# Chaetomium thermophilum CTHT_0060690 (Histidine biosynthesis trifunctional protein)

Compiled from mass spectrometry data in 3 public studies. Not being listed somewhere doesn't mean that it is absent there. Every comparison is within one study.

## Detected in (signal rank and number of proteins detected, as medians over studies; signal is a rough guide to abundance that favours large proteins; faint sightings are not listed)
* mycelium — no. 300 of 3700 (1 study)
* cultured cells — no. 530 of 5000 (1 study)

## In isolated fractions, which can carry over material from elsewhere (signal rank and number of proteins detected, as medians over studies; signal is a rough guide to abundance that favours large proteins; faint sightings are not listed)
* cultured cells, high-molecular-weight SEC fractions — no. 330 of 3000 (1 study)